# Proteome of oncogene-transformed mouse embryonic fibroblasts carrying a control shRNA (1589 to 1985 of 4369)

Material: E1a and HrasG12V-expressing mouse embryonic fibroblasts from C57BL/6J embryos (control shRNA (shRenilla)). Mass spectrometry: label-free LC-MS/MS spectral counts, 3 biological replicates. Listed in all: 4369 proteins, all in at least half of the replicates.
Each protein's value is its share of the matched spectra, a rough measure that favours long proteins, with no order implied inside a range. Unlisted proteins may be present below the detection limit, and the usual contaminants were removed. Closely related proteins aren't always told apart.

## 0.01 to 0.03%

| gene name | name |
| --- | --- |
| Aatf | Protein AATF |
| Abcb1b | ATP-dependent translocase ABCB1 |
| Abcd3 | ATP-binding cassette sub-family D member 3 |
| Acad9 | Complex I assembly factor ACAD9, mitochondrial |
| Acsl1 | Long-chain-fatty-acid--CoA ligase 1 |
| Adnp | Activity-dependent neuroprotector homeobox protein |
| Adrm1 | Proteasomal ubiquitin receptor ADRM1 |
| Aebp1 | Adipocyte enhancer-binding protein 1 |
| Ahctf1 | Protein ELYS |
| Akap8 | A-kinase anchor protein 8 |
| Akr7a2 | Aflatoxin B1 aldehyde reductase member 2 |
| Amdhd2 | N-acetylglucosamine-6-phosphate deacetylase |
| Anapc2 | Anaphase-promoting complex subunit 2 |
| Anapc5 | Anaphase-promoting complex subunit 5 |
| Anp32a | Acidic leucine-rich nuclear phosphoprotein 32 family member A |
| Anp32e | Acidic leucine-rich nuclear phosphoprotein 32 family member E |
| Apip | Methylthioribulose-1-phosphate dehydratase |
| Arf1 | ADP-ribosylation factor 1 |
| Arf6 | ADP-ribosylation factor 6 |
| Arhgap35 | Rho GTPase-activating protein 35 |
| Arhgef40 | Rho guanine nucleotide exchange factor 40 |
| Arih1 | E3 ubiquitin-protein ligase ARIH1 |
| Arpc4 | Actin-related protein 2/3 complex subunit 4 |
| Asah1 | Acid ceramidase |
| Aspscr1 | Tether containing UBX domain for GLUT4 |
| Atad1 | Outer mitochondrial transmembrane helix translocase |
| Atg5 | Autophagy protein 5 |
| Atl3 | Atlastin-3 |
| Atp13a1 | Endoplasmic reticulum transmembrane helix translocase |
| Atp5po | ATP synthase peripheral stalk subunit OSCP, mitochondrial |
| Bag2 | BAG family molecular chaperone regulator 2 |
| Bax | Apoptosis regulator BAX |
| Bicd2 | Protein bicaudal D homolog 2 |
| Bola1 | BolA-like protein 1 |
| Bop1 | Ribosome biogenesis protein BOP1 |
| Brcc3 | Lys-63-specific deubiquitinase BRCC36 |
| Brox | BRO1 domain-containing protein BROX |
| Cbr3 | Carbonyl reductase [NADPH] 3 |
| Ccdc88a | Girdin |
| Ccnb1 | G2/mitotic-specific cyclin-B1 |
| Ccnk | Cyclin-K |
| Ccs | Copper chaperone for superoxide dismutase |
| Cdc40 | Pre-mRNA-processing factor 17 |
| Cdc42bpb | Serine/threonine-protein kinase MRCK beta |
| Cdc42bpg | Serine/threonine-protein kinase MRCK gamma |
| Cdk2 | Cyclin-dependent kinase 2 |
| Cdk7 | Cyclin-dependent kinase 7 |
| Cdk9 | Cyclin-dependent kinase 9 |
| Cep55 | Centrosomal protein of 55 kDa |
| Cfdp1 | Craniofacial development protein 1 |
| Clpb | Mitochondrial disaggregase |
| Clpx | ATP-dependent clpX-like chaperone, mitochondrial |
| Cmpk1 | UMP-CMP kinase |
| Cmss1 | Protein CMSS1 |
| Cmtr1 | Cap-specific mRNA (nucleoside-2'-O-)-methyltransferase 1 |
| Cnbp | CCHC-type zinc finger nucleic acid binding protein |
| Cnn2 | Calponin-2 |
| Cnot9 | CCR4-NOT transcription complex subunit 9 |
| Coa7 | Cytochrome c oxidase assembly factor 7 |
| Commd3 | COMM domain-containing protein 3 |
| Copz1 | Coatomer subunit zeta-1 |
| Cotl1 | Coactosin-like protein |
| Cox4i1 | Cytochrome c oxidase subunit 4 isoform 1, mitochondrial |
| Cox5a | Cytochrome c oxidase subunit 5A, mitochondrial |
| Cpsf7 | Cleavage and polyadenylation specificity factor subunit 7 |
| Cpt2 | Carnitine O-palmitoyltransferase 2, mitochondrial |
| Crlf3 | Cytokine receptor-like factor 3 |
| Cryzl1 | Quinone oxidoreductase-like protein 1 |
| Cstf3 | Cleavage stimulation factor subunit 3 |
| Ctbp1 | C-terminal-binding protein 1 |
| Ctnnbl1 | Beta-catenin-like protein 1 |
| Ctsa | Lysosomal protective protein |
| Ctsl | Procathepsin L |
| Cwf19l1 | CWF19-like protein 1 |
| Cyb5b | Cytochrome b5 type B |
| Cycs | Cytochrome c, somatic |
| Cyp51a1 | Lanosterol 14-alpha demethylase |
| Dbr1 | Lariat debranching enzyme |
| Dctn4 | Dynactin subunit 4 |
| Ddt | D-dopachrome decarboxylase |
| Ddx52 | Probable ATP-dependent RNA helicase DDX52 |
| Ddx54 | ATP-dependent RNA helicase DDX54 |
| Dhrs4 | Dehydrogenase/reductase SDR family member 4 |
| Dhx16 | Pre-mRNA-splicing factor ATP-dependent RNA helicase DHX16 |
| Dip2b | Disco-interacting protein 2 homolog B |
| Dlg1 | Disks large homolog 1 |
| Dnajc3 | DnaJ homolog subfamily C member 3 |
| Dnajc8 | DnaJ homolog subfamily C member 8 |
| Dnttip2 | Deoxynucleotidyltransferase terminal-interacting protein 2 |
| Dohh | Deoxyhypusine hydroxylase |
| Dync1li2 | Cytoplasmic dynein 1 light intermediate chain 2 |
| Dynll2 | Dynein light chain 2, cytoplasmic |
| Dynlrb1 | Dynein light chain roadblock-type 1 |
| Ebna1bp2 | Probable rRNA-processing protein EBP2 |
| Eci1 | Enoyl-CoA delta isomerase 1, mitochondrial |
| Eif2b2 | Translation initiation factor eIF2B subunit beta |
| Eif2b4 | Translation initiation factor eIF2B subunit delta |
| Elob | Elongin-B |
| Elp2 | Elongator complex protein 2 |
| Eml3 | Echinoderm microtubule-associated protein-like 3 |
| Eps8l2 | Epidermal growth factor receptor kinase substrate 8-like protein 2 |
| Exoc3 | Exocyst complex component 3 |
| Exosc7 | Exosome complex exonuclease RRP42 |
| Exosc9 | Exosome complex component RRP45 |
| Faf2 | FAS-associated factor 2 |
| Fah | Fumarylacetoacetase |
| Fam91a1 | Protein FAM91A1 |
| Fam98b | Protein FAM98B |
| Fbln1 | Fibulin-1 |
| Fhl2 | Four and a half LIM domains protein 2 |
| Fkbp1a | Peptidyl-prolyl cis-trans isomerase FKBP1A |
| Fkbp8 | Peptidyl-prolyl cis-trans isomerase FKBP8 |
| Fosl1 | Fos-related antigen 1 |
| Gar1 | H/ACA ribonucleoprotein complex subunit 1 |
| Gatad2a | Transcriptional repressor p66 alpha |
| Gclc | Glutamate--cysteine ligase catalytic subunit |
| Gfpt2 | Glutamine--fructose-6-phosphate aminotransferase [isomerizing] 2 |
| Git1 | ARF GTPase-activating protein GIT1 |
| Glg1 | Golgi apparatus protein 1 |
| Gmds | GDP-mannose 4,6 dehydratase |
| Gmppa | Mannose-1-phosphate guanylyltransferase regulatory subunit alpha |
| Gne | Bifunctional UDP-N-acetylglucosamine 2-epimerase/N-acetylmannosamine kinase |
| Golga3 | Golgin subfamily A member 3 |
| Gorasp2 | Golgi reassembly-stacking protein 2 |
| Gpkow | G-patch domain and KOW motifs-containing protein |
| Gtf2f1 | General transcription factor IIF subunit 1 |
| Gtpbp1 | GTP-binding protein 1 |
| Gyg1 | Glycogenin-1 |
| H2-D1 | H-2 class I histocompatibility antigen, D-B alpha chain |
| Hagh | Hydroxyacylglutathione hydrolase, mitochondrial |
| Haus5 | HAUS augmin-like complex subunit 5 |
| Hbs1l | HBS1-like protein |
| Hdgfl2 | Hepatoma-derived growth factor-related protein 2 |
| Heatr5a | HEAT repeat-containing protein 5A |
| Hgh1 | Protein HGH1 homolog |
| Hibch | 3-hydroxyisobutyryl-CoA hydrolase, mitochondrial |
| Hmbs | Porphobilinogen deaminase |
| Hmga2 | High mobility group protein HMGI-C |
| Hmgcs1 | Hydroxymethylglutaryl-CoA synthase, cytoplasmic |
| Hmmr | Hyaluronan mediated motility receptor |
| Hnrnpdl | Heterogeneous nuclear ribonucleoprotein D-like |
| Homer3 | Homer protein homolog 3 |
| Hsd17b12 | Very-long-chain 3-oxoacyl-CoA reductase |
| Hspbap1 | HSPB1-associated protein 1 |
| Hypk | Huntingtin-interacting protein K |
| Idh3g | Isocitrate dehydrogenase [NAD] subunit gamma 1, mitochondrial |
| Ik | Protein Red |
| Impact | Protein IMPACT |
| Inpp1 | Inositol polyphosphate 1-phosphatase |
| Ints7 | Integrator complex subunit 7 |
| Irf2bpl | Probable E3 ubiquitin-protein ligase IRF2BPL |
| Isg15 | Ubiquitin-like protein ISG15 |
| Ist1 | IST1 homolog |
| Itga3 | Integrin alpha-3 |
| Jpt1 | Jupiter microtubule associated homolog 1 |
| Kdm2a | Lysine-specific demethylase 2A |
| Kif13b | Kinesin family member 13B |
| Kif15 | Kinesin-like protein KIF15 |
| Kif2c | Kinesin-like protein KIF2C |
| Kif3a | Kinesin-like protein KIF3A |
| Klc2 | Kinesin light chain 2 |
| Klc3 | Kinesin light chain 3 |
| Klhl9 | Kelch-like protein 9 |
| Lactb2 | Endoribonuclease LACTB2 |
| Lamtor3 | Ragulator complex protein LAMTOR3 |
| Lrch2 | Leucine-rich repeat and calponin homology domain-containing protein 2 |
| Lsm2 | U6 snRNA-associated Sm-like protein LSm2 |
| Lsm8 | U6 snRNA-associated Sm-like protein LSm8 |
| Lypla1 | Acyl-protein thioesterase 1 |
| Maged2 | Melanoma-associated antigen D1 |
| Man2a1 | Alpha-mannosidase 2 |
| Map2k3 | Dual specificity mitogen-activated protein kinase kinase 3 |
| Map3k20 | Mitogen-activated protein kinase kinase kinase 20 |
| Map7d1 | MAP7 domain-containing protein 1 |
| Mapk3 | Mitogen-activated protein kinase 3 |
| Mark2 | Serine/threonine-protein kinase MARK2 |
| Mbd3 | Methyl-CpG-binding domain protein 3 |
| Mcts1 | Malignant T-cell-amplified sequence 1 |
| Mesd | LRP chaperone MESD |
| Mettl13 | eEF1A lysine and N-terminal methyltransferase |
| Mettl16 | RNA N(6)-adenosine-methyltransferase METTL16 |
| Mfap1a | Microfibrillar-associated protein 1A |
| Mlec | Malectin |
| Mon2 | Protein MON2 homolog |
| Mphosph10 | U3 small nucleolar ribonucleoprotein protein MPP10 |
| Mrc2 | C-type mannose receptor 2 |
| Mri1 | Methylthioribose-1-phosphate isomerase |
| Mrps27 | Small ribosomal subunit protein mS27 |
| Mta1 | Metastasis-associated protein MTA1 |
| Mtch2 | Mitochondrial carrier homolog 2 |
| Mthfd2 | Bifunctional methylenetetrahydrofolate dehydrogenase/cyclohydrolase, mitochondrial |
| Mtor | Serine/threonine-protein kinase mTOR |
| Myo1e | Unconventional myosin-Ie |
| Myo9b | Unconventional myosin-IXb |
| Naa35 | N-alpha-acetyltransferase 35, NatC auxiliary subunit |
| Nab2 | NGFI-A-binding protein 2 |
| Nae1 | NEDD8-activating enzyme E1 regulatory subunit |
| Ncbp2 | Nuclear cap-binding protein subunit 2 |
| Ncbp3 | Nuclear cap-binding protein subunit 3 |
| Ncdn | Neurochondrin |
| Nck1 | SH2/SH3 adapter protein Nck1 |
| Ndufa8 | NADH dehydrogenase [ubiquinone] 1 alpha subcomplex subunit 8 |
| Ndufa9 | NADH dehydrogenase [ubiquinone] 1 alpha subcomplex subunit 9, mitochondrial |
| Nek7 | Serine/threonine-protein kinase Nek7 |
| Nek9 | Serine/threonine-protein kinase Nek9 |
| Nemf | Ribosome quality control complex subunit NEMF |
| Nmd3 | 60S ribosomal export protein NMD3 |
| Nmral1 | NmrA-like family domain-containing protein 1 |
| Noc2l | Nucleolar complex protein 2 homolog |
| Nol9 | Polynucleotide 5'-hydroxyl-kinase NOL9 |
| Npepl1 | Probable aminopeptidase NPEPL1 |
| Nqo1 | NAD(P)H dehydrogenase [quinone] 1 |
| Nrbp1 | Nuclear receptor-binding protein |
| Nsa2 | Ribosome biogenesis protein NSA2 homolog |
| Nt5c | 5'(3')-deoxyribonucleotidase, cytosolic type |
| Nt5c2 | Cytosolic purine 5'-nucleotidase |
| Nt5c3a | Cytosolic 5'-nucleotidase 3A |
| Nudcd3 | NudC domain-containing protein 3 |
| Nudt9 | ADP-ribose pyrophosphatase, mitochondrial |
| Nup35 | Nucleoporin NUP35 |
| Nup43 | Nucleoporin Nup43 |
| Nup88 | Nuclear pore complex protein Nup88 |
| Nxn | Nucleoredoxin |
| Ogdhl | 2-oxoglutarate dehydrogenase-like, mitochondrial |
| Osbpl9 | Oxysterol-binding protein-related protein 9 |
| Otud4 | OTU domain-containing protein 4 |
| Otud6b | Deubiquitinase OTUD6B |
| Oxr1 | Oxidation resistance protein 1 |
| Pafah1b2 | Platelet-activating factor acetylhydrolase IB subunit alpha2 |
| Paip1 | Polyadenylate-binding protein-interacting protein 1 |
| Pakap | PALM2-AKAP2 fusion protein |
| Papola | Poly(A) polymerase alpha |
| Parvb | Beta-parvin |
| Pdap1 | 28 kDa heat- and acid-stable phosphoprotein |
| Pdcd10 | Programmed cell death protein 10 |
| Pdcd5 | Programmed cell death protein 5 |
| Pdcd6 | Programmed cell death protein 6 |
| Pde12 | 2',5'-phosphodiesterase 12 |
| Pdxk | Pyridoxal kinase |
| Pea15 | Astrocytic phosphoprotein PEA-15 |
| Pelo | Protein pelota homolog |
| Pex14 | Peroxisomal membrane protein PEX14 |
| Pgrmc1 | Membrane-associated progesterone receptor component 1 |
| Phax | Phosphorylated adapter RNA export protein |
| Picalm | Phosphatidylinositol-binding clathrin assembly protein |
| Pih1d1 | PIH1 domain-containing protein 1 |
| Plcg1 | 1-phosphatidylinositol 4,5-bisphosphate phosphodiesterase gamma-1 |
| Plekho2 | Pleckstrin homology domain-containing family O member 2 |
| Plpbp | Pyridoxal phosphate homeostasis protein |
| Pmm1 | Phosphomannomutase 1 |
| Pnkp | Bifunctional polynucleotide phosphatase/kinase |
| Pnpt1 | Polyribonucleotide nucleotidyltransferase 1, mitochondrial |
| Polr1c | DNA-directed RNA polymerases I and III subunit RPAC1 |
| Ppan | Suppressor of SWI4 1 homolog |
| Ppat | Amidophosphoribosyltransferase |
| Ppm1f | Protein phosphatase 1F |
| Ppp1r9b | Neurabin-2 |
| Ppp4r3a | Serine/threonine-protein phosphatase 4 regulatory subunit 3A |
| Prkag1 | 5'-AMP-activated protein kinase subunit gamma-1 |
| Prkar2a | cAMP-dependent protein kinase type II-alpha regulatory subunit |
| Prmt3 | Protein arginine N-methyltransferase 3 |
| Prpf31 | U4/U6 small nuclear ribonucleoprotein Prp31 |
| Prune1 | Exopolyphosphatase PRUNE1 |
| Ptk7 | Inactive tyrosine-protein kinase 7 |
| Ptpa | Serine/threonine-protein phosphatase 2A activator |
| Ptpn1 | Tyrosine-protein phosphatase non-receptor type 1 |
| Ptrh2 | Peptidyl-tRNA hydrolase 2, mitochondrial |
| Pus10 | tRNA pseudouridine synthase Pus10 |
| Pwp2 | Periodic tryptophan protein 2 homolog |
| Pxn | Paxillin |
| Q6PIU9 | Uncharacterized protein FLJ45252 homolog |
| Rab21 | Ras-related protein Rab-21 |
| Rbm4 | RNA-binding protein 4 |
| Rbp1 | Retinol-binding protein 1 |
| Rdh11 | Retinol dehydrogenase 11 |
| Rfc1 | Replication factor C subunit 1 |
| Rfc4 | Replication factor C subunit 4 |
| Rnf114 | E3 ubiquitin-protein ligase RNF114 |
| Rnf2 | E3 ubiquitin-protein ligase RING2 |
| Rpa2 | Replication protein A 32 kDa subunit |
| Rpa3 | Replication protein A 14 kDa subunit |
| Rpf2 | Ribosome production factor 2 homolog |
| Rpl15 | Large ribosomal subunit protein eL15 |
| Rpl21 | Large ribosomal subunit protein eL21 |
| Rpl28 | Large ribosomal subunit protein eL28 |
| Rpl31 | Large ribosomal subunit protein eL31 |
| Rpl32 | Large ribosomal subunit protein eL32 |
| Rpl34 | Large ribosomal subunit protein eL34 |
| Rprd1b | Regulation of nuclear pre-mRNA domain-containing protein 1B |
| Rps20 | Small ribosomal subunit protein uS10 |
| Rps23 | Small ribosomal subunit protein uS12 |
| Rps27 | Small ribosomal subunit protein eS27 |
| Rps28 | Small ribosomal subunit protein eS28 |
| Rrp1b | Ribosomal RNA processing protein 1 homolog B |
| RtcA | RNA 3'-terminal phosphate cyclase |
| S100a11 | Protein S100-A11 |
| Saal1 | Protein SAAL1 |
| Sacm1l | Phosphatidylinositol-3-phosphatase SAC1 |
| Sar1b | Small COPII coat GTPase SAR1B |
| Scaf11 | MKIAA3013 protein |
| Scyl2 | SCY1-like protein 2 |
| Sde2 | Splicing regulator SDE2 |
| Sdhb | Succinate dehydrogenase [ubiquinone] iron-sulfur subunit, mitochondrial |
| Sec13 | Protein SEC13 homolog |
| Sec16a | Protein transport protein Sec16A |
| Sf3a2 | Splicing factor 3A subunit 2 |
| Sf3b6 | Splicing factor 3B subunit 6 |
| Sfxn1 | Sideroflexin-1 |
| Sh3bgrl | Adapter Sh3bgrl |
| Sh3glb1 | Endophilin-B1 |
| Sh3pxd2b | SH3 and PX domain-containing protein 2B |
| Skic2 | Superkiller complex protein 2 |
| Sltm | SAFB-like transcription modulator |
| Smap | Small acidic protein |
| Smarcad1 | SWI/SNF-related matrix-associated actin-dependent regulator of chromatin subfamily A containing DEAD/H box 1 |
| Smarce1 | SWI/SNF-related matrix-associated actin-dependent regulator of chromatin subfamily E member 1 |
| Snap47 | Synaptosomal-associated protein 47 |
| Snrpb | Small nuclear ribonucleoprotein-associated protein B |
| Snrpd3 | Small nuclear ribonucleoprotein Sm D3 |
| Snx4 | Sorting nexin-4 |
| Snx5 | Sorting nexin-5 |
| Snx9 | Sorting nexin-9 |
| Sord | Sorbitol dehydrogenase |
| Spart | Spartin |
| Spats2 | Spermatogenesis-associated serine-rich protein 2 |
| Srgap2 | SLIT-ROBO Rho GTPase-activating protein 2 |
| Sri | Sorcin |
| Srsf3 | Serine/arginine-rich splicing factor 3 |
| Ssr1 | Translocon-associated protein subunit alpha |
| Stat1 | Signal transducer and activator of transcription 1 |
| Stat3 | Signal transducer and activator of transcription 3 |
| Stk38 | Serine/threonine-protein kinase 38 |
| Strn4 | Striatin-4 |
| Stx12 | Syntaxin-12 |
| Stxbp1 | Syntaxin-binding protein 1 |
| Sumo1 | Small ubiquitin-related modifier 1 |
| Suz12 | Polycomb protein Suz12 |
| Swap70 | Switch-associated protein 70 |
| Tacc3 | Transforming acidic coiled-coil-containing protein 3 |
| Tbc1d8b | TBC1 domain family member 8B |
| Tbl1x | F-box-like/WD repeat-containing protein TBL1X |
| Thbs1 | Thrombospondin-1 |
| Thoc5 | THO complex subunit 5 homolog |
| Thoc6 | THO complex subunit 6 homolog |
| Timeless | Protein timeless homolog |
| Timm8a1 | Mitochondrial import inner membrane translocase subunit Tim8 A |
| Tiprl | TIP41-like protein |
| Tmtc3 | Protein O-mannosyl-transferase TMTC3 |
| Tmx3 | Protein disulfide-isomerase TMX3 |
| Toe1 | Target of EGR1 protein 1 |
| Tom1l2 | TOM1-like protein 2 |
| Tor1aip1 | Torsin-1A-interacting protein 1 |
| Tpm2 | Tropomyosin beta chain |
| Trappc3 | Trafficking protein particle complex subunit 3 |
| Trim32 | E3 ubiquitin-protein ligase TRIM32 |
| Triobp | TRIO and F-actin-binding protein |
| Trip11 | Thyroid hormone receptor interactor 11 |
| Trmt112 | Multifunctional methyltransferase subunit TRM112-like protein |
| Trmt1l | tRNA (guanine(27)-N(2))-dimethyltransferase |
| Trmt6 | tRNA (adenine(58)-N(1))-methyltransferase non-catalytic subunit TRM6 |
| Tsg101 | Tumor susceptibility gene 101 protein |
| Tuba1a | Tubulin alpha-1A chain |
| Tubgcp2 | Gamma-tubulin complex component 2 |
| Txndc12 | Thioredoxin domain-containing protein 12 |
| U2af1 | Splicing factor U2AF 35 kDa subunit |
| Ube2m | NEDD8-conjugating enzyme Ubc12 |
| Ube2n | Ubiquitin-conjugating enzyme E2 N |
| Ublcp1 | Ubiquitin-like domain-containing CTD phosphatase 1 |
| Ubr1 | E3 ubiquitin-protein ligase UBR1 |
| Ubtf | Nucleolar transcription factor 1 |
| Ufl1 | E3 UFM1-protein ligase 1 |
| Unc119b | Protein unc-119 homolog B |
| Uqcrfs1 | Cytochrome b-c1 complex subunit Rieske, mitochondrial |
| Utp14a | U3 small nucleolar RNA-associated protein 14 homolog A |
| Utp18 | U3 small nucleolar RNA-associated protein 18 homolog |
| Utp4 | U3 small nucleolar RNA-associated protein 4 homolog |
| Vdac3 | Non-selective voltage-gated ion channel VDAC3 |
| Vps11 | Vacuolar protein sorting-associated protein 11 homolog |
| Vps16 | Vacuolar protein sorting-associated protein 16 homolog |
| Vps18 | Vacuolar protein sorting-associated protein 18 homolog |
| Vps28 | Vacuolar protein sorting-associated protein 28 homolog |
| Vps33a | Vacuolar protein sorting-associated protein 33A |
| Vps50 | Syndetin |
| Washc5 | WASH complex subunit 5 |
| Wdr26 | WD repeat-containing protein 26 |
| Wdr46 | WD repeat-containing protein 46 |
| Wdr48 | WD repeat-containing protein 48 |
| Wdr75 | WD repeat-containing protein 75 |
| Wdr82 | WD repeat-containing protein 82 |
| Wrnip1 | ATPase WRNIP1 |
| Xrcc1 | DNA repair protein XRCC1 |
| Xrn1 | 5'-3' exoribonuclease 1 |
| Ythdf2 | YTH domain-containing family protein 2 |
| Zc3h15 | Zinc finger CCCH domain-containing protein 15 |
| Zmpste24 | CAAX prenyl protease 1 homolog |
| Znrd2 | Protein ZNRD2 |
| Zranb2 | Zinc finger Ran-binding domain-containing protein 2 |